Protein content of wild-type mouse colon [1-402 of 3216]

Colon from a one-year-old wild-type female mouse was profiled as the control for Galnt3-deficient mice. Galnt3 encodes GalNAc-T3, one of the transferases that start mucin-type O-glycosylation, a modification abundant in the intestinal mucus layer. Proteins were digested with trypsin and quantified with TMTpro labels.

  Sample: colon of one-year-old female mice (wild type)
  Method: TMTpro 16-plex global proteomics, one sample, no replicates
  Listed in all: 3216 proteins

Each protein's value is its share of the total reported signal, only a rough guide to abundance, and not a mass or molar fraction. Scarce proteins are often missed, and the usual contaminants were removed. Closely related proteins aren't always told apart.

Myh11 (Myosin-11): 4.1%; Flna (Filamin-A): 1.7%; Krt8 (Keratin, type II cytoskeletal 8): 1.5%; Tagln (Transgelin): 1.1%; Des (Desmin): 1.1%; Actb (Actin, cytoplasmic 1): 1%; Myh9 (Myosin-9): 0.95%; Cnn1 (Calponin-1): 0.79%; Krt19 (Keratin, type I cytoskeletal 19): 0.78%; Tln1 (Talin-1): 0.54%; Plec (Plectin): 0.52%; Vcl (Vinculin): 0.49%; Actc1 (Actin, alpha cardiac muscle 1): 0.49%; P4hb (Protein disulfide-isomerase): 0.47%; Myl6 (Myosin light polypeptide 6): 0.41%; Tpm2 (Tropomyosin beta chain): 0.4%; Vim (Vimentin): 0.4%; Eef1a1 (Elongation factor 1-alpha 1): 0.39%; Lmna (Prelamin-A/C): 0.36%; Synm (Synemin): 0.35%; Hspa8 (Heat shock cognate 71 kDa protein): 0.35%; Clca1 (Calcium-activated chloride channel regulator 1): 0.34%; Csrp1 (Cysteine and glycine-rich protein 1): 0.34%; Myl12b (Myosin regulatory light chain 12B): 0.31%; Mylk (Myosin light chain kinase, smooth muscle): 0.31%; Hspa5 (Endoplasmic reticulum chaperone BiP): 0.31%; Dstn (Destrin): 0.29%; Eef2 (Elongation factor 2): 0.28%.
Rrbp1 (Ribosome-binding protein 1): 0.27%; Hsp90b1 (Endoplasmin): 0.26%; Dync1h1 (Cytoplasmic dynein 1 heavy chain 1): 0.26%; H2bc18 (Histone H2B type 2-B): 0.25%; Pdia3 (Protein disulfide-isomerase A3): 0.24%; Fbn1 (Fibrillin-1): 0.23%; Muc2 (Mucin-2): 0.23%; Flnc (Filamin-C): 0.22%; Eno1 (Alpha-enolase): 0.22%; Calr (Calreticulin): 0.2%; Hsp90ab1 (Heat shock protein HSP 90-beta): 0.19%; Actn1 (Alpha-actinin-1): 0.19%; Myh14 (Myosin-14): 0.19%; Ppia (Peptidyl-prolyl cis-trans isomerase A): 0.19%; Postn (Periostin): 0.19%; Tkt (Transketolase): 0.18%; Actn4 (Alpha-actinin-4): 0.18%; Pgk1 (Phosphoglycerate kinase 1): 0.17%; Zg16 (Zymogen granule membrane protein 16): 0.17%; Vcp (Transitional endoplasmic reticulum ATPase): 0.17%; Anxa6 (Annexin A6): 0.17%; Lamc1 (Laminin subunit gamma-1): 0.17%; Slc25a5 (ADP/ATP translocase 2): 0.16%; H1-2 (Histone H1.2): 0.16%; Prdx6 (Peroxiredoxin-6): 0.16%; Selenbp1 (Methanethiol oxidase): 0.16%; Hnrnpa2b1 (Heterogeneous nuclear ribonucleoproteins A2/B1): 0.16%; Flnb (Filamin-B): 0.16%.
Hspd1 (60 kDa heat shock protein, mitochondrial): 0.16%; Krt18 (Keratin, type I cytoskeletal 18): 0.15%; Fasn (Fatty acid synthase): 0.15%; Epcam (Epithelial cell adhesion molecule): 0.15%; Vil1 (Villin-1): 0.15%; Uba1 (Ubiquitin-like modifier-activating enzyme 1): 0.15%; Acly (ATP-citrate synthase): 0.15%; Hspg2 (Basement membrane-specific heparan sulfate proteoglycan core protein): 0.15%; Lum (Lumican): 0.15%; Col1a1 (Collagen alpha-1(I) chain): 0.14%; Col6a1 (Collagen alpha-1(VI) chain): 0.14%; Pfn1 (Profilin-1): 0.14%; Col6a2 (Collagen alpha-2(VI) chain): 0.14%; H3c1 (Histone H3.1): 0.14%; Hspa9 (Stress-70 protein, mitochondrial): 0.14%; Dcn (Decorin): 0.13%; Cfl1 (Cofilin-1): 0.13%; Tufm (Elongation factor Tu, mitochondrial): 0.13%; Hspa4 (Heat shock 70 kDa protein 4): 0.13%; Gsn (Gelsolin): 0.13%; Anxa2 (Annexin A2): 0.13%; Dsp (Desmoplakin): 0.12%; Ckmt1 (Creatine kinase U-type, mitochondrial): 0.12%; Ca1 (Carbonic anhydrase 1): 0.12%; Txn (Thioredoxin): 0.12%; H4c1 (Histone H4): 0.12%; Serpinb1a (Leukocyte elastase inhibitor A): 0.12%; Aldh2 (Aldehyde dehydrogenase, mitochondrial): 0.12%.
Defa24 (Alpha-defensin 24): 0.12%; Tppp3 (Tubulin polymerization-promoting protein family member 3): 0.12%; Fhl1 (Four and a half LIM domains protein 1): 0.12%; Iqgap1 (Ras GTPase-activating-like protein IQGAP1): 0.11%; Myl9 (Myosin regulatory light polypeptide 9): 0.11%; Tagln2 (Transgelin-2): 0.11%; Anxa1 (Annexin A1): 0.11%; Hnrnpk (Heterogeneous nuclear ribonucleoprotein K): 0.11%; Clps (Colipase): 0.11%; Cap1 (Adenylyl cyclase-associated protein 1): 0.11%; Anxa5 (Annexin A5): 0.11%; Gpi (Glucose-6-phosphate isomerase): 0.11%; Fn1 (Fibronectin): 0.11%; Rack1 (Small ribosomal subunit protein RACK1): 0.11%; Prdx1 (Peroxiredoxin-1): 0.11%; Pdia6 (Protein disulfide-isomerase A6): 0.11%; Serpinb6 (Serpin B6): 0.1%; Pygb (Glycogen phosphorylase, brain form): 0.1%; Lgals1 (Galectin-1): 0.1%; Pgm5 (Phosphoglucomutase-like protein 5): 0.1%; Smtn (Smoothelin): 0.1%; Tgm2 (Protein-glutamine gamma-glutamyltransferase 2): 0.098%; Sorbs1 (Sorbin and SH3 domain-containing protein 1): 0.098%; Wdr1 (WD repeat-containing protein 1): 0.098%; Anxa4 (Annexin A4): 0.097%; H2ax (Histone H2AX): 0.097%; Coro1c (Coronin-1C): 0.096%; Pdia4 (Protein disulfide-isomerase A4): 0.095%.
Gdi2 (Rab GDP dissociation inhibitor beta): 0.094%; Suclg2 (Succinate--CoA ligase [GDP-forming] subunit beta, mitochondrial): 0.094%; Ca2 (Carbonic anhydrase 2): 0.093%; Immt (MICOS complex subunit Mic60): 0.093%; Ehd2 (EH domain-containing protein 2): 0.093%; Ppib (Peptidyl-prolyl cis-trans isomerase B): 0.092%; Krt7 (Keratin, type II cytoskeletal 7): 0.092%; Nans (N-acetylneuraminate-9-phosphate synthase): 0.09%; Rnh1 (Ribonuclease inhibitor): 0.089%; Gstp1 (Glutathione S-transferase P 1): 0.088%; Pdlim7 (PDZ and LIM domain protein 7): 0.088%; Vdac2 (Non-selective voltage-gated ion channel VDAC2): 0.087%; Ddx3x (ATP-dependent RNA helicase DDX3X): 0.087%; Mvp (Major vault protein): 0.087%; Agr2 (Anterior gradient protein 2 homolog): 0.086%; Hnrnpm (Heterogeneous nuclear ribonucleoprotein M): 0.085%; Stip1 (Stress-induced-phosphoprotein 1): 0.085%; Itgb1 (Integrin beta-1): 0.085%; Col1a2 (Collagen alpha-2(I) chain): 0.084%; Rsu1 (Ras suppressor protein 1): 0.084%; Lamb2 (Laminin subunit beta-2): 0.084%; Hspb1 (Heat shock protein beta-1): 0.084%; Cel (Bile salt-activated lipase): 0.083%; Hyou1 (Hypoxia up-regulated protein 1): 0.083%; Hdlbp (Vigilin): 0.083%; Ppa1 (Inorganic pyrophosphatase): 0.083%; Lima1 (LIM domain and actin-binding protein 1): 0.083%; Igkc (Immunoglobulin kappa constant): 0.083%.
Ezr (Ezrin): 0.082%; Eif4a1 (Eukaryotic initiation factor 4A-I): 0.082%; Rab1a (Ras-related protein Rab-1A): 0.081%; Cct2 (T-complex protein 1 subunit beta): 0.08%; Cmpk1 (UMP-CMP kinase): 0.08%; Gstm2 (Glutathione S-transferase Mu 2): 0.08%; Sorbs2 (Sorbin and SH3 domain-containing protein 2): 0.079%; Lta4h (Leukotriene A-4 hydrolase): 0.078%; Sptb (Spectrin beta chain, erythrocytic): 0.078%; Eprs1 (Bifunctional glutamate/proline--tRNA ligase): 0.078%; Gsto1 (Glutathione S-transferase omega-1): 0.077%; Lrpprc (Leucine-rich PPR motif-containing protein, mitochondrial): 0.077%; Cdh17 (Cadherin-17): 0.077%; Copg1 (Coatomer subunit gamma-1): 0.076%; Pgd (6-phosphogluconate dehydrogenase, decarboxylating): 0.076%; Lamb1 (Laminin subunit beta-1): 0.075%; Ogn (Mimecan): 0.075%; Lpp (Lipoma-preferred partner homolog): 0.075%; Rps27a (Ubiquitin-ribosomal protein eS31 fusion protein): 0.074%; Snd1 (Staphylococcal nuclease domain-containing protein 1): 0.074%; Pdlim3 (PDZ and LIM domain protein 3): 0.073%; Psma4 (Proteasome subunit alpha type-4): 0.073%; Anxa3 (Annexin A3): 0.073%; Fabp4 (Fatty acid-binding protein, adipocyte): 0.072%; Spta1 (Spectrin alpha chain, erythrocytic 1): 0.072%; Taldo1 (Transaldolase): 0.071%; Pabpc1 (Polyadenylate-binding protein 1): 0.071%; Dmbt1 (Scavenger receptor cysteine-rich domain-containing protein DMBT1): 0.071%.
Sdhb (Succinate dehydrogenase [ubiquinone] iron-sulfur subunit, mitochondrial): 0.071%; Copa (Coatomer subunit alpha): 0.071%; Lmnb1 (Lamin-B1): 0.07%; Eif3a (Eukaryotic translation initiation factor 3 subunit A): 0.07%; Echs1 (Enoyl-CoA hydratase, mitochondrial): 0.07%; Hspa1a (Heat shock 70 kDa protein 1A): 0.069%; Hnrnpu (Heterogeneous nuclear ribonucleoprotein U): 0.068%; Cct6a (T-complex protein 1 subunit zeta): 0.068%; Rpn1 (Dolichyl-diphosphooligosaccharide--protein glycosyltransferase subunit 1): 0.068%; Ctnna1 (Catenin alpha-1): 0.068%; Rps3 (Small ribosomal subunit protein uS3): 0.068%; Ca6 (Carbonic anhydrase 6): 0.068%; Tcp1 (T-complex protein 1 subunit alpha): 0.067%; Col12a1 (Collagen alpha-1(XII) chain): 0.067%; Hnrnpd (Heterogeneous nuclear ribonucleoprotein D0): 0.067%; Aldh1b1 (Aldehyde dehydrogenase X, mitochondrial): 0.065%; Kif5b (Kinesin-1 heavy chain): 0.064%; Pdxdc1 (Pyridoxal-dependent decarboxylase domain-containing protein 1): 0.064%; Cct8 (T-complex protein 1 subunit theta): 0.064%; Idh3a (Isocitrate dehydrogenase [NAD] subunit alpha, mitochondrial): 0.063%; Hadh (Hydroxyacyl-coenzyme A dehydrogenase, mitochondrial): 0.063%; Sfpq (Splicing factor, proline- and glutamine-rich): 0.062%; Acads (Short-chain specific acyl-CoA dehydrogenase, mitochondrial): 0.062%; Ugp2 (UTP--glucose-1-phosphate uridylyltransferase): 0.062%; Cand1 (Cullin-associated NEDD8-dissociated protein 1): 0.062%; Ppp2r1a (Serine/threonine-protein phosphatase 2A 65 kDa regulatory subunit A alpha isoform): 0.061%; Gfpt1 (Glutamine--fructose-6-phosphate aminotransferase [isomerizing] 1): 0.061%; Prdx2 (Peroxiredoxin-2): 0.061%.
Ugdh (UDP-glucose 6-dehydrogenase): 0.061%; Atic (Bifunctional purine biosynthesis protein ATIC): 0.061%; Hnrnpf (Heterogeneous nuclear ribonucleoprotein F): 0.061%; Cct4 (T-complex protein 1 subunit delta): 0.061%; Pcbp1 (Poly(rC)-binding protein 1): 0.06%; Arhgdia (Rho GDP-dissociation inhibitor 1): 0.06%; Pmm2 (Phosphomannomutase 2): 0.06%; Lgals3 (Galectin-3): 0.06%; Cct7 (T-complex protein 1 subunit eta): 0.06%; Tgfbi (Transforming growth factor-beta-induced protein ig-h3): 0.059%; Ctnnb1 (Catenin beta-1): 0.059%; Map4 (Microtubule-associated protein 4): 0.059%; Cct5 (T-complex protein 1 subunit epsilon): 0.059%; Plin4 (Perilipin-4): 0.059%; Akr1b1 (Aldo-keto reductase family 1 member B1): 0.059%; Cpa1 (Carboxypeptidase A1): 0.059%; Tln2 (Talin-2): 0.058%; Dctn1 (Dynactin subunit 1): 0.058%; Cct3 (T-complex protein 1 subunit gamma): 0.058%; Rps19 (Small ribosomal subunit protein eS19): 0.058%; Txndc5 (Thioredoxin domain-containing protein 5): 0.058%; Capn2 (Calpain-2 catalytic subunit): 0.058%; S100a6 (Protein S100-A6): 0.058%; Lama2 (Laminin subunit alpha-2): 0.057%; Bgn (Biglycan): 0.057%; Letm1 (Mitochondrial proton/calcium exchanger protein): 0.057%; Macf1 (Microtubule-actin cross-linking factor 1, isoforms 1/2/3/4): 0.056%; Cndp2 (Cytosolic non-specific dipeptidase): 0.056%.
Gmds (GDP-mannose 4,6 dehydratase): 0.056%; Ppp1r12a (Protein phosphatase 1 regulatory subunit 12A): 0.056%; Hnrnpab (Heterogeneous nuclear ribonucleoprotein A/B): 0.056%; Park7 (Parkinson disease protein 7 homolog): 0.056%; Arpc2 (Actin-related protein 2/3 complex subunit 2): 0.056%; H2ac20 (Histone H2A type 2-C): 0.055%; Lmnb2 (Lamin-B2): 0.055%; Eef1g (Elongation factor 1-gamma): 0.055%; Hnrnpa3 (Heterogeneous nuclear ribonucleoprotein A3): 0.054%; Slmap (Sarcolemmal membrane-associated protein): 0.054%; Septin9 (Septin-9): 0.054%; Sqor (Sulfide:quinone oxidoreductase, mitochondrial): 0.054%; Rpsa (Small ribosomal subunit protein uS2): 0.054%; Tpt1 (Translationally-controlled tumor protein): 0.054%; Ddx5 (Probable ATP-dependent RNA helicase DDX5): 0.054%; Nme1 (Nucleoside diphosphate kinase A): 0.054%; Rps4x (Small ribosomal subunit protein eS4): 0.053%; Aifm1 (Apoptosis-inducing factor 1, mitochondrial): 0.053%; Ddx39b (Spliceosome RNA helicase Ddx39b): 0.052%; Nid1 (Nidogen-1): 0.052%; Pdcd6ip (Programmed cell death 6-interacting protein): 0.052%; Phb1 (Prohibitin 1): 0.051%; Pycard (Apoptosis-associated speck-like protein containing a CARD): 0.051%; Rps7 (Small ribosomal subunit protein eS7): 0.051%; Dmd (Dystrophin): 0.051%; Sec31a (Protein transport protein Sec31A): 0.051%; Canx (Calnexin): 0.05%; Myo1c (Unconventional myosin-Ic): 0.05%.
Rps6 (Small ribosomal subunit protein eS6): 0.05%; Lap3 (Cytosol aminopeptidase): 0.05%; Rplp0 (Large ribosomal subunit protein uL10): 0.05%; Cela1 (Chymotrypsin-like elastase family member 1): 0.05%; Clic1 (Chloride intracellular channel protein 1): 0.05%; Hspe1 (10 kDa heat shock protein, mitochondrial): 0.05%; Sfn (14-3-3 protein sigma): 0.05%; Pcca (Propionyl-CoA carboxylase alpha chain, mitochondrial): 0.049%; Lama4 (Laminin subunit alpha-4): 0.049%; Acsf2 (Medium-chain acyl-CoA ligase ACSF2, mitochondrial): 0.049%; Tpm3 (Tropomyosin alpha-3 chain): 0.049%; Ppp1cb (Serine/threonine-protein phosphatase PP1-beta catalytic subunit): 0.048%; Ank1 (Ankyrin-1): 0.048%; Rpn2 (Dolichyl-diphosphooligosaccharide--protein glycosyltransferase subunit 2): 0.048%; S100a11 (Protein S100-A11): 0.048%; Aspn (Asporin): 0.048%; H1-4 (Histone H1.4): 0.048%; Hnrnpc (Heterogeneous nuclear ribonucleoproteins C1/C2): 0.048%; Tmed2 (Transmembrane emp24 domain-containing protein 2): 0.048%; Eif5a (Eukaryotic translation initiation factor 5A-1): 0.048%; Ilk (Scaffold protein ILK): 0.047%; Phb2 (Prohibitin-2): 0.047%; Aoc3 (Amine oxidase [copper-containing] 3): 0.047%; Actr3 (Actin-related protein 3): 0.046%; Sri (Sorcin): 0.046%; Eppk1 (Epiplakin): 0.046%; Itga1 (Integrin alpha-1): 0.046%; Suclg1 (Succinate--CoA ligase [ADP/GDP-forming] subunit alpha, mitochondrial): 0.046%.
Ddx1 (ATP-dependent RNA helicase DDX1): 0.046%; Fermt2 (Fermitin family homolog 2): 0.046%; Serbp1 (SERPINE1 mRNA-binding protein 1): 0.045%; Pnliprp1 (Inactive pancreatic lipase-related protein 1): 0.045%; Rpl6 (Large ribosomal subunit protein eL6): 0.045%; Maoa (Amine oxidase [flavin-containing] A): 0.045%; Hnrnpl (Heterogeneous nuclear ribonucleoprotein L): 0.045%; Psmd1 (26S proteasome non-ATPase regulatory subunit 1): 0.045%; Anxa11 (Annexin A11): 0.045%; Sars1 (Serine--tRNA ligase, cytoplasmic): 0.045%; Lrrc59 (Leucine-rich repeat-containing protein 59): 0.045%; Kpnb1 (Importin subunit beta-1): 0.044%; Psmc2 (26S proteasome regulatory subunit 7): 0.044%; Yars1 (Tyrosine--tRNA ligase, cytoplasmic): 0.044%; Vwa8 (von Willebrand factor A domain-containing protein 8): 0.044%; Psmc3 (26S proteasome regulatory subunit 6A): 0.044%; Ptbp1 (Polypyrimidine tract-binding protein 1): 0.043%; Pgm2 (Phosphopentomutase): 0.043%; Pnliprp2 (Pancreatic lipase-related protein 2): 0.043%; Dpp3 (Dipeptidyl peptidase 3): 0.043%; Rps13 (Small ribosomal subunit protein uS15): 0.043%; Copb2 (Coatomer subunit beta'): 0.043%; Vdac3 (Non-selective voltage-gated ion channel VDAC3): 0.043%; Stt3a (Dolichyl-diphosphooligosaccharide--protein glycosyltransferase subunit STT3A): 0.042%; Lasp1 (LIM and SH3 domain protein 1): 0.042%; Rps3a (Small ribosomal subunit protein eS1): 0.042%; Psme1 (Proteasome activator complex subunit 1): 0.042%; Eif4g1 (Eukaryotic translation initiation factor 4 gamma 1): 0.042%.
Dbi (Acyl-CoA-binding protein): 0.042%; Hnrnpul2 (Heterogeneous nuclear ribonucleoprotein U-like protein 2): 0.042%; Wars1 (Tryptophan--tRNA ligase, cytoplasmic): 0.042%; Maob (Amine oxidase [flavin-containing] B): 0.041%; Parva (Alpha-parvin): 0.041%; Rpl3 (Large ribosomal subunit protein uL3): 0.041%; Fkbp4 (Peptidyl-prolyl cis-trans isomerase FKBP4): 0.041%; Anxa7 (Annexin A7): 0.041%; Lama5 (Laminin subunit alpha-5): 0.041%; Iqgap2 (Ras GTPase-activating-like protein IQGAP2): 0.04%; Ppp1r1b (Protein phosphatase 1 regulatory subunit 1B): 0.04%; Clybl (Citramalyl-CoA lyase, mitochondrial): 0.04%; Eef1d (Elongation factor 1-delta): 0.04%; Blvrb (Flavin reductase (NADPH)): 0.04%; Vars1 (Valine--tRNA ligase): 0.04%; Ak3 (GTP:AMP phosphotransferase AK3, mitochondrial): 0.04%; Tpm4 (Tropomyosin alpha-4 chain): 0.039%; Txlnb (Beta-taxilin): 0.039%; Tpd52 (Tumor protein D52): 0.039%; Psma3 (Proteasome subunit alpha type-3): 0.039%; Dctn2 (Dynactin subunit 2): 0.039%; Gcn1 (Stalled ribosome sensor GCN1): 0.038%; Uggt1 (UDP-glucose:glycoprotein glucosyltransferase 1): 0.038%; Rps16 (Small ribosomal subunit protein uS9): 0.038%; Myo6 (Unconventional myosin-VI): 0.038%; Vps35 (Vacuolar protein sorting-associated protein 35): 0.038%; Ssb (Lupus La protein homolog): 0.038%; Rpl12 (Large ribosomal subunit protein uL11): 0.037%.
Esyt1 (Extended synaptotagmin-1): 0.037%; Sh3bgrl (Adapter Sh3bgrl): 0.037%; Psmd2 (26S proteasome non-ATPase regulatory subunit 2): 0.037%; Nedd4 (E3 ubiquitin-protein ligase NEDD4): 0.037%; Lrp1 (Prolow-density lipoprotein receptor-related protein 1): 0.037%; Pls1 (Plastin-1): 0.037%; Synpo2 (Synaptopodin-2): 0.037%; Serpinh1 (Serpin H1): 0.037%; Rps6ka3 (Ribosomal protein S6 kinase alpha-3): 0.037%; Rplp2 (Large ribosomal subunit protein P2): 0.036%; Ddb1 (DNA damage-binding protein 1): 0.036%; Pdlim1 (PDZ and LIM domain protein 1): 0.036%; Rps9 (Small ribosomal subunit protein uS4): 0.036%; Cav1 (Caveolin-1): 0.036%; Scin (Scinderin): 0.036%; Naca (Nascent polypeptide-associated complex subunit alpha, muscle-specific form): 0.036%; Usp5 (Ubiquitin carboxyl-terminal hydrolase 5): 0.035%; Psmd11 (26S proteasome non-ATPase regulatory subunit 11): 0.035%; Tinagl1 (Tubulointerstitial nephritis antigen-like): 0.035%; Pa2g4 (Proliferation-associated protein 2G4): 0.035%; Col3a1 (Collagen alpha-1(III) chain): 0.035%; Copb1 (Coatomer subunit beta): 0.035%; Prep (Prolyl endopeptidase): 0.035%; Pigr (Polymeric immunoglobulin receptor): 0.035%; Chchd3 (MICOS complex subunit Mic19): 0.035%; Psma7 (Proteasome subunit alpha type-7): 0.035%; Atp2a3 (Sarcoplasmic/endoplasmic reticulum calcium ATPase 3): 0.035%; Hk2 (Hexokinase-2): 0.035%.
Tardbp (TAR DNA-binding protein 43): 0.035%; Rab7a (Ras-related protein Rab-7a): 0.034%; Cela3b (Chymotrypsin-like elastase family member 3B): 0.034%; Dlst (Dihydrolipoyllysine-residue succinyltransferase component of 2-oxoglutarate dehydrogenase complex, mitochondrial): 0.034%; Sncg (Gamma-synuclein): 0.034%; Rars1 (Arginine--tRNA ligase, cytoplasmic): 0.034%; Ddost (Dolichyl-diphosphooligosaccharide--protein glycosyltransferase 48 kDa subunit): 0.034%; Vwa5a (von Willebrand factor A domain-containing protein 5A): 0.034%; Pgls (6-phosphogluconolactonase): 0.034%; Tmod3 (Tropomodulin-3): 0.034%; Rdx (Radixin): 0.034%; Psma6 (Proteasome subunit alpha type-6): 0.033%; Hibch (3-hydroxyisobutyryl-CoA hydrolase, mitochondrial): 0.033%; Cast (Calpastatin): 0.033%; Sycn (Syncollin): 0.033%; Dars1 (Aspartate--tRNA ligase, cytoplasmic): 0.033%; Nars1 (Asparagine--tRNA ligase, cytoplasmic): 0.033%; Prph (Peripherin): 0.033%; Farsb (Phenylalanine--tRNA ligase beta subunit): 0.033%; Psma1 (Proteasome subunit alpha type-1): 0.032%; Gss (Glutathione synthetase): 0.032%; Rps18 (Small ribosomal subunit protein uS13): 0.032%; Clic4 (Chloride intracellular channel protein 4): 0.032%; Fus (RNA-binding protein FUS): 0.032%; Eea1 (Early endosome antigen 1): 0.032%; Actr2 (Actin-related protein 2): 0.032%; Crip2 (Cysteine-rich protein 2): 0.032%; Eef1b (Elongation factor 1-beta): 0.032%.
Syncrip (Heterogeneous nuclear ribonucleoprotein Q): 0.031%; Xdh (Xanthine dehydrogenase/oxidase): 0.031%; Prelp (Prolargin): 0.031%; Rap1b (Ras-related protein Rap-1b): 0.031%; Txnrd1 (Thioredoxin reductase 1, cytoplasmic): 0.031%; Cfl2 (Cofilin-2): 0.031%; Eif4b (Eukaryotic translation initiation factor 4B): 0.031%; St13 (Hsc70-interacting protein): 0.031%; Snrnp200 (U5 small nuclear ribonucleoprotein 200 kDa helicase): 0.031%; Hdgf (Hepatoma-derived growth factor): 0.031%.

Smooth muscle proteins of the colon wall (Myh11, transgelin, desmin, calponin-1, Mylk) lead the list, with the epithelial keratins Krt8 and Krt19. Goblet cell products Muc2, Clca1 and Zg16 are also prominent. Pancreatic enzymes (pancreatic amylase, lipase, chymotrypsinogen B) also rank high, some above the goblet-cell markers, which points to contamination with pancreatic tissue or secretions.